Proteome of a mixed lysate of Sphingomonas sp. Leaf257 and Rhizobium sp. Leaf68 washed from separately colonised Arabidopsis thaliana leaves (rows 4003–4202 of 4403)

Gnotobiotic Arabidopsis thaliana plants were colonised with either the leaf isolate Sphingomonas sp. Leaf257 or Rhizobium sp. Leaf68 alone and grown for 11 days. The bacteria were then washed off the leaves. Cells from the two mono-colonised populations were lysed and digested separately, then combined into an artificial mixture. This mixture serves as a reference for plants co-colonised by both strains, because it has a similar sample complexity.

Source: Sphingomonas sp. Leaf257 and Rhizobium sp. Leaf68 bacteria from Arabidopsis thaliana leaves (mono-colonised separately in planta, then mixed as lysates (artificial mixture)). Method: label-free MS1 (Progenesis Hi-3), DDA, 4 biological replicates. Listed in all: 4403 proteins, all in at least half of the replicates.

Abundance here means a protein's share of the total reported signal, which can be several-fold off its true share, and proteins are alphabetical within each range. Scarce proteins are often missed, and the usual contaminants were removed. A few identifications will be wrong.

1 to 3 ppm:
FIG049039: Transcriptional regulator, LysR family (1736231.3.peg.1034) from Rhizobium sp. Leaf68; hypothetical protein (1736231.3.peg.1060) from Rhizobium sp. Leaf68; Flagellar P-ring protein FlgI (1736231.3.peg.1074) from Rhizobium sp. Leaf68; Flagellar biosynthesis protein FlhA (1736231.3.peg.1085) from Rhizobium sp. Leaf68; Flagellar motor switch protein FliM (1736231.3.peg.1123) from Rhizobium sp. Leaf68; Peptidase, M23/M37 family (1736231.3.peg.1132) from Rhizobium sp. Leaf68; hypothetical protein (1736231.3.peg.1170) from Rhizobium sp. Leaf68; Rhodanese domain protein UPF0176, cyanobacterial/alphaproteobacterial subgroup (1736231.3.peg.1274) from Rhizobium sp. Leaf68; Creatinine amidohydrolase (EC 3.5.2.10) (1736231.3.peg.1309) from Rhizobium sp. Leaf68; Regulator of phosphoenolpyruvate carboxykinase (pkaR) (1736231.3.peg.1311) from Rhizobium sp. Leaf68; GGDEF domain/EAL domain protein (1736231.3.peg.1547) from Rhizobium sp. Leaf68; hypothetical protein (1736231.3.peg.1555) from Rhizobium sp. Leaf68.
Tricarboxylate transport sensor protein TctE (1736231.3.peg.1571) from Rhizobium sp. Leaf68; Flagellar protein FliJ (1736231.3.peg.1605) from Rhizobium sp. Leaf68; Cyclopropane-fatty-acyl-phospholipid synthase-like protein, clusters with FIG005069 (1736231.3.peg.1656) from Rhizobium sp. Leaf68; FIG005069: Hypothetical protein (1736231.3.peg.1657) from Rhizobium sp. Leaf68; Transcriptional regulator, MarR family (1736231.3.peg.1680) from Rhizobium sp. Leaf68; FIG003620: Proteophosphoglycan precursor (1736231.3.peg.1787) from Rhizobium sp. Leaf68; Sodium-dependent phosphate transporter (1736231.3.peg.1798) from Rhizobium sp. Leaf68; tRNA-dihydrouridine synthase DusB (1736231.3.peg.180) from Rhizobium sp. Leaf68; Mlr2698 protein (1736231.3.peg.1811) from Rhizobium sp. Leaf68; Peptidyl-tRNA hydrolase (EC 3.1.1.29) (1736231.3.peg.1815) from Rhizobium sp. Leaf68; hypothetical protein (1736231.3.peg.1860) from Rhizobium sp. Leaf68; hypothetical protein (1736231.3.peg.1869) from Rhizobium sp. Leaf68.
L-Proline/Glycine betaine transporter ProP (1736231.3.peg.1908) from Rhizobium sp. Leaf68; tRNA dimethylallyltransferase (EC 2.5.1.75) (1736231.3.peg.2023) from Rhizobium sp. Leaf68; Bipolar DNA helicase HerA (1736231.3.peg.2024) from Rhizobium sp. Leaf68; ABC transporter, ATP-binding protein (cluster 1, maltose/g3p/polyamine/iron) (1736231.3.peg.2052) from Rhizobium sp. Leaf68; Hydantoin racemase (EC 5.1.99.5) (1736231.3.peg.2279) from Rhizobium sp. Leaf68; Mll5128 protein (1736231.3.peg.2338) from Rhizobium sp. Leaf68; Inositol-1-monophosphatase (EC 3.1.3.25) (1736231.3.peg.2372) from Rhizobium sp. Leaf68; Ferric iron ABC transporter, permease protein (1736231.3.peg.2374) from Rhizobium sp. Leaf68; ABC-type antimicrobial peptide transport system, ATPase component (1736231.3.peg.2389) from Rhizobium sp. Leaf68; MYG1 protein (1736231.3.peg.2392) from Rhizobium sp. Leaf68; Glutamine ABC transporter, substrate-binding protein GlnH (1736231.3.peg.24) from Rhizobium sp. Leaf68; Putative formate dehydrogenase oxidoreductase protein (1736231.3.peg.240) from Rhizobium sp. Leaf68.
Peptidase family M23 (1736231.3.peg.2431) from Rhizobium sp. Leaf68; Hydrolase, alpha/beta fold family (1736231.3.peg.2467) from Rhizobium sp. Leaf68; Oligopeptide ABC transporter, permease protein OppC (TC 3.A.1.5.1) (1736231.3.peg.2482) from Rhizobium sp. Leaf68; Glycerol-3-phosphate regulon repressor GlpR (1736231.3.peg.2485) from Rhizobium sp. Leaf68; Alpha-ketoglutarate-dependent dioxygenase AlkB (EC 1.14.11.33) (1736231.3.peg.2513) from Rhizobium sp. Leaf68; 1736231.3.peg.2547 from Rhizobium sp. Leaf68; hypothetical protein (1736231.3.peg.2553) from Rhizobium sp. Leaf68; hypothetical protein (1736231.3.peg.2572) from Rhizobium sp. Leaf68; 7-cyano-7-deazaguanine synthase (EC 6.3.4.20) (1736231.3.peg.2609) from Rhizobium sp. Leaf68; Methyl-accepting chemotaxis sensor/transducer protein (1736231.3.peg.2626) from Rhizobium sp. Leaf68; Transcriptional regulator (1736231.3.peg.2664) from Rhizobium sp. Leaf68; FIG003437: hypothetical with DnaJ-like domain (1736231.3.peg.2672) from Rhizobium sp. Leaf68.
Acyl-CoA synthetases (AMP-forming)/AMP-acid ligases (1736231.3.peg.2700) from Rhizobium sp. Leaf68; Putative glycosyl hydrolase of unknown function (DUF1680) (1736231.3.peg.2771) from Rhizobium sp. Leaf68; T6SS component TssF (ImpG/VasA) (1736231.3.peg.2915) from Rhizobium sp. Leaf68; Unknown pentose utilization regulator 2, DeoR family (1736231.3.peg.2986) from Rhizobium sp. Leaf68; Acid-resistant locus arl7 (1736231.3.peg.300) from Rhizobium sp. Leaf68; Formamidopyrimidine-DNA glycosylase (EC 3.2.2.23) (1736231.3.peg.3063) from Rhizobium sp. Leaf68; Phosphopentomutase (EC 5.4.2.7) (1736231.3.peg.3070) from Rhizobium sp. Leaf68; Cytochrome oxidase biogenesis protein Surf1, facilitates heme A insertion (1736231.3.peg.3071) from Rhizobium sp. Leaf68; hypothetical protein (1736231.3.peg.3085) from Rhizobium sp. Leaf68; Ureidoglycolate dehydrogenase (EC 1.1.1.154) (1736231.3.peg.3103) from Rhizobium sp. Leaf68; Transcriptional regulator FrcR for fructose utilization, ROK family (1736231.3.peg.3104) from Rhizobium sp. Leaf68; hypothetical protein (1736231.3.peg.311) from Rhizobium sp. Leaf68.
COG2740: Predicted nucleic-acid-binding protein implicated in transcription termination / Ribosomal protein L7Ae family protein YlxQ (1736231.3.peg.3126) from Rhizobium sp. Leaf68; Purine nucleoside phosphorylase (EC 2.4.2.1) (1736231.3.peg.3152) from Rhizobium sp. Leaf68; hypothetical protein (1736231.3.peg.3179) from Rhizobium sp. Leaf68; Flp pilus assembly protein TadD, contains TPR repeat (1736231.3.peg.3206) from Rhizobium sp. Leaf68; N-formylglutamate deformylase (EC 3.5.1.68) (1736231.3.peg.3217) from Rhizobium sp. Leaf68; Phosphonate ABC transporter permease protein PhnE1 (TC 3.A.1.9.1) (1736231.3.peg.3226) from Rhizobium sp. Leaf68; Histidine ABC transporter, ATP-binding protein (1736231.3.peg.3244) from Rhizobium sp. Leaf68; Transcriptional regulator, GntR family (1736231.3.peg.3276) from Rhizobium sp. Leaf68; ATP-dependent DNA ligase (EC 6.5.1.1) clustered with Ku protein, LigD (1736231.3.peg.3326) from Rhizobium sp. Leaf68; D-ribulokinase (EC 2.7.1.47) (1736231.3.peg.3354) from Rhizobium sp. Leaf68; Amidase family protein Atu4441 (1736231.3.peg.3363) from Rhizobium sp. Leaf68; Gluconolactonase (EC 3.1.1.17) (1736231.3.peg.3384) from Rhizobium sp. Leaf68.
Methyl-accepting chemotaxis sensor/transducer protein (1736231.3.peg.3385) from Rhizobium sp. Leaf68; Hydroxyacylglutathione hydrolase (EC 3.1.2.6) (1736231.3.peg.3401) from Rhizobium sp. Leaf68; 5-keto-2-deoxygluconokinase (EC 2.7.1.92) / uncharacterized domain (1736231.3.peg.3524) from Rhizobium sp. Leaf68; Metal-binding protein ZinT (1736231.3.peg.3670) from Rhizobium sp. Leaf68; Methyl-accepting chemotaxis sensor/transducer protein (1736231.3.peg.3677) from Rhizobium sp. Leaf68; 1736231.3.peg.3699 from Rhizobium sp. Leaf68; hypothetical protein (1736231.3.peg.371) from Rhizobium sp. Leaf68; N(6)-L-threonylcarbamoyladenine synthase (EC 2.3.1.234) (1736231.3.peg.3710) from Rhizobium sp. Leaf68; Pterin-4-alpha-carbinolamine dehydratase (EC 4.2.1.96) (1736231.3.peg.3735) from Rhizobium sp. Leaf68; FIG004427 (not subsystem-based): hypothetical protein (1736231.3.peg.3841) from Rhizobium sp. Leaf68; Ribosome-associated heat shock protein implicated in the recycling of the 50S subunit (S4 paralog) (1736231.3.peg.3853) from Rhizobium sp. Leaf68; DNA polymerase III delta subunit (EC 2.7.7.7) (1736231.3.peg.3855) from Rhizobium sp. Leaf68.
Dephospho-CoA kinase (EC 2.7.1.24) (1736231.3.peg.3905) from Rhizobium sp. Leaf68; Membrane-bound lytic murein transglycosylase A (1736231.3.peg.3910) from Rhizobium sp. Leaf68; Dihydrofolate synthase (EC 6.3.2.12) @ Folylpolyglutamate synthase (EC 6.3.2.17) (1736231.3.peg.3923) from Rhizobium sp. Leaf68; Rossmann fold nucleotide-binding protein Smf possibly involved in DNA uptake (1736231.3.peg.394) from Rhizobium sp. Leaf68; hypothetical protein (1736231.3.peg.397) from Rhizobium sp. Leaf68; hypothetical protein (1736231.3.peg.4073) from Rhizobium sp. Leaf68; Thiol:disulfide oxidoreductase TlpA (1736231.3.peg.4097) from Rhizobium sp. Leaf68; hypothetical protein (1736231.3.peg.4141) from Rhizobium sp. Leaf68; LSU rRNA pseudouridine(746) synthase (EC 5.4.99.29) @ tRNA pseudouridine(32) synthase (EC 5.4.99.28) (1736231.3.peg.4184) from Rhizobium sp. Leaf68; Beta-1,3-glucosyltransferase (1736231.3.peg.4197) from Rhizobium sp. Leaf68; Nitrate ABC transporter, substrate-binding protein (1736231.3.peg.4225) from Rhizobium sp. Leaf68; Pentapeptide repeat family protein (1736231.3.peg.4241) from Rhizobium sp. Leaf68.
putative cupin domain protein (1736231.3.peg.4266) from Rhizobium sp. Leaf68; Sialic acid utilization regulator, RpiR family (1736231.3.peg.4275) from Rhizobium sp. Leaf68; Type I restriction-modification system, specificity subunit S (1736231.3.peg.4319) from Rhizobium sp. Leaf68; hypothetical protein (1736231.3.peg.4324) from Rhizobium sp. Leaf68; Methyl-accepting chemotaxis protein (1736231.3.peg.4335) from Rhizobium sp. Leaf68; FIG00450081: hypothetical protein (1736231.3.peg.4407) from Rhizobium sp. Leaf68; Excinuclease ABC subunit C (1736231.3.peg.4432) from Rhizobium sp. Leaf68; Transcriptional regulator, AsnC family (1736231.3.peg.4440) from Rhizobium sp. Leaf68; hypothetical protein (1736231.3.peg.4476) from Rhizobium sp. Leaf68; ABC-type amino acid transport/signal transduction system, periplasmic component/domain (1736231.3.peg.4522) from Rhizobium sp. Leaf68; Agmatinase (EC 3.5.3.11) (1736231.3.peg.454) from Rhizobium sp. Leaf68; hypothetical protein (1736231.3.peg.4569) from Rhizobium sp. Leaf68.
hypothetical protein (1736231.3.peg.4583) from Rhizobium sp. Leaf68; hypothetical protein (1736231.3.peg.471) from Rhizobium sp. Leaf68; Dihydroxy-acid dehydratase (EC 4.2.1.9) (1736231.3.peg.535) from Rhizobium sp. Leaf68; hypothetical protein (1736231.3.peg.594) from Rhizobium sp. Leaf68; Glyoxalase family protein (1736231.3.peg.610) from Rhizobium sp. Leaf68; Bll5864 protein (1736231.3.peg.630) from Rhizobium sp. Leaf68; Ferredoxin reductase (1736231.3.peg.643) from Rhizobium sp. Leaf68; dNTP triphosphohydrolase, broad substrate specificity (1736231.3.peg.687) from Rhizobium sp. Leaf68; Uracil-DNA glycosylase, family 4 (EC 3.2.2.27) (1736231.3.peg.693) from Rhizobium sp. Leaf68; Enoyl-CoA hydratase (EC 4.2.1.17) (1736231.3.peg.923) from Rhizobium sp. Leaf68; hypothetical protein (1736231.3.peg.982) from Rhizobium sp. Leaf68; Altronate oxidoreductase (EC 1.1.1.58) (1736309.3.peg.100) from Sphingomonas sp. Leaf257.
Response regulator NasT (1736309.3.peg.1017) from Sphingomonas sp. Leaf257; Xylanase (1736309.3.peg.1029) from Sphingomonas sp. Leaf257; hypothetical protein (1736309.3.peg.105) from Sphingomonas sp. Leaf257; Xylan 1,4-beta-xylosidase (EC 3.2.1.37) (1736309.3.peg.1104) from Sphingomonas sp. Leaf257; Transcriptional regulator, MerR family (1736309.3.peg.1189) from Sphingomonas sp. Leaf257; Alpha-glucosidase (EC 3.2.1.20) (1736309.3.peg.1300) from Sphingomonas sp. Leaf257; TonB-dependent receptor (1736309.3.peg.1464) from Sphingomonas sp. Leaf257; General secretion pathway protein E (1736309.3.peg.166) from Sphingomonas sp. Leaf257; hypothetical protein (1736309.3.peg.1697) from Sphingomonas sp. Leaf257; Carbonic anhydrase, beta class (EC 4.2.1.1) (1736309.3.peg.1704) from Sphingomonas sp. Leaf257; Signal transduction histidine kinase CheA (1736309.3.peg.1711) from Sphingomonas sp. Leaf257; hypothetical protein (1736309.3.peg.1729) from Sphingomonas sp. Leaf257.
FIG004655: Polysaccharide deacetylase (1736309.3.peg.1739) from Sphingomonas sp. Leaf257; hypothetical protein (1736309.3.peg.1859) from Sphingomonas sp. Leaf257; hypothetical protein (1736309.3.peg.191) from Sphingomonas sp. Leaf257; hypothetical protein (1736309.3.peg.2423) from Sphingomonas sp. Leaf257; diguanylate cyclase/phosphodiesterase (GGDEF & EAL domains) with PAS/PAC sensor(s) (1736309.3.peg.2464) from Sphingomonas sp. Leaf257; Glycosyl hydrolase family 1 / dTDP-4-dehydrorhamnose reductase (EC 1.1.1.133) (1736309.3.peg.2606) from Sphingomonas sp. Leaf257; hypothetical protein (1736309.3.peg.2607) from Sphingomonas sp. Leaf257; hypothetical protein (1736309.3.peg.2646) from Sphingomonas sp. Leaf257; hypothetical protein (1736309.3.peg.268) from Sphingomonas sp. Leaf257; Propionyl-CoA carboxylase biotin-containing subunit (EC 6.4.1.3) (1736309.3.peg.2685) from Sphingomonas sp. Leaf257; Translation elongation factor 1 alpha subunit (1736309.3.peg.2696) from Sphingomonas sp. Leaf257; hypothetical protein (1736309.3.peg.2724) from Sphingomonas sp. Leaf257.
23S rRNA (adenine(2503)-C(2))-methyltransferase @ tRNA (adenine(37)-C(2))-methyltransferase (EC 2.1.1.192) (1736309.3.peg.2801) from Sphingomonas sp. Leaf257; Hydrolase, alpha/beta fold family (1736309.3.peg.2815) from Sphingomonas sp. Leaf257; Cytochrome d ubiquinol oxidase subunit I (EC 1.10.3.-) (1736309.3.peg.2925) from Sphingomonas sp. Leaf257; Limit dextrin alpha-1,6-maltotetraose-hydrolase (EC 3.2.1.196) (1736309.3.peg.3048) from Sphingomonas sp. Leaf257; Dihydrofolate reductase (EC 1.5.1.3) (1736309.3.peg.3106) from Sphingomonas sp. Leaf257; hypothetical protein (1736309.3.peg.3311) from Sphingomonas sp. Leaf257; hypothetical protein (1736309.3.peg.3312) from Sphingomonas sp. Leaf257; Site-specific tyrosine recombinase XerD (1736309.3.peg.3351) from Sphingomonas sp. Leaf257; Acetyl esterase (EC 3.1.1.-) (1736309.3.peg.3380) from Sphingomonas sp. Leaf257; Glucan 1,4-beta-glucosidase (1736309.3.peg.3381) from Sphingomonas sp. Leaf257; Xylan 1,4-beta-xylosidase (EC 3.2.1.37) (1736309.3.peg.3385) from Sphingomonas sp. Leaf257; putative secreted protein (1736309.3.peg.3391) from Sphingomonas sp. Leaf257.
Bll6585 protein (1736309.3.peg.3408) from Sphingomonas sp. Leaf257; Transcriptional regulator of maltose utilization, LacI family (1736309.3.peg.3718) from Sphingomonas sp. Leaf257; hypothetical protein (1736309.3.peg.3762) from Sphingomonas sp. Leaf257; Error-prone repair homolog of DNA polymerase III alpha subunit (EC 2.7.7.7) (1736309.3.peg.3885) from Sphingomonas sp. Leaf257; Phospholipase C (EC 3.1.4.3) (1736309.3.peg.4014) from Sphingomonas sp. Leaf257; Methyl-accepting chemotaxis sensor/transducer protein (1736309.3.peg.4046) from Sphingomonas sp. Leaf257; hypothetical protein (1736309.3.peg.4052) from Sphingomonas sp. Leaf257; hypothetical protein (1736309.3.peg.4143) from Sphingomonas sp. Leaf257; hypothetical protein (1736309.3.peg.4159) from Sphingomonas sp. Leaf257; hypothetical protein (1736309.3.peg.4165) from Sphingomonas sp. Leaf257; Triosephosphate isomerase (EC 5.3.1.1) (1736309.3.peg.4256) from Sphingomonas sp. Leaf257; RND efflux system, inner membrane transporter (1736309.3.peg.4296) from Sphingomonas sp. Leaf257.
Peptidoglycan lipid II flippase MurJ (1736309.3.peg.49) from Sphingomonas sp. Leaf257; A/G-specific adenine glycosylase (EC 3.2.2.-) (1736309.3.peg.708) from Sphingomonas sp. Leaf257; hypothetical protein (1736309.3.peg.72) from Sphingomonas sp. Leaf257; hypothetical protein (1736309.3.peg.887) from Sphingomonas sp. Leaf257; hypothetical protein (1736309.3.peg.90) from Sphingomonas sp. Leaf257; hypothetical protein (1736309.3.peg.98) from Sphingomonas sp. Leaf257.

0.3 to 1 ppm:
Cytochrome c oxidase (cbb3-type) subunit CcoO (EC 1.9.3.1) (1736231.3.peg.230) from Rhizobium sp. Leaf68; hypothetical protein (1736231.3.peg.2534) from Rhizobium sp. Leaf68; Transcriptional regulator, LacI family (1736231.3.peg.2725) from Rhizobium sp. Leaf68; ABC transporter, substrate-binding protein (cluster 5, nickel/peptides/opines) (1736231.3.peg.2812) from Rhizobium sp. Leaf68; DNA translocase FtsK (1736231.3.peg.2998) from Rhizobium sp. Leaf68; hypothetical protein (1736231.3.peg.3000) from Rhizobium sp. Leaf68; Dihydroneopterin aldolase (EC 4.1.2.25) (1736231.3.peg.324) from Rhizobium sp. Leaf68; Alanylphosphatidylglycerol synthase (EC 2.3.2.11) (1736231.3.peg.3551) from Rhizobium sp. Leaf68; Glutamate synthase (1736231.3.peg.4046) from Rhizobium sp. Leaf68; 3-hydroxypropionate dehydrogenase DddA, flavin-containing (EC 1.1.1.59) (1736231.3.peg.4358) from Rhizobium sp. Leaf68; Ornithine cyclodeaminase (EC 4.3.1.12) (1736231.3.peg.4438) from Rhizobium sp. Leaf68; FIG00985384: hypothetical protein (1736231.3.peg.4518) from Rhizobium sp. Leaf68; hypothetical protein (1736231.3.peg.4584) from Rhizobium sp. Leaf68; hypothetical protein (1736231.3.peg.631) from Rhizobium sp. Leaf68; hypothetical protein (1736231.3.peg.698) from Rhizobium sp. Leaf68; TPR domain protein (1736231.3.peg.917) from Rhizobium sp. Leaf68; Methyl-accepting chemotaxis protein (1736231.3.peg.919) from Rhizobium sp. Leaf68; hypothetical protein (1736309.3.peg.1655) from Sphingomonas sp. Leaf257; DNA primase DnaG (1736309.3.peg.1671) from Sphingomonas sp. Leaf257; Cytochrome c oxidase polypeptide II (EC 1.9.3.1) (1736309.3.peg.1781) from Sphingomonas sp. Leaf257; hypothetical protein (1736309.3.peg.2420) from Sphingomonas sp. Leaf257; hypothetical protein (1736309.3.peg.2582) from Sphingomonas sp. Leaf257; hypothetical protein (1736309.3.peg.3441) from Sphingomonas sp. Leaf257; hypothetical protein (1736309.3.peg.3818) from Sphingomonas sp. Leaf257; hypothetical protein (1736309.3.peg.3862) from Sphingomonas sp. Leaf257.
Outer membrane component of TAM transport system (1736309.3.peg.4106) from Sphingomonas sp. Leaf257.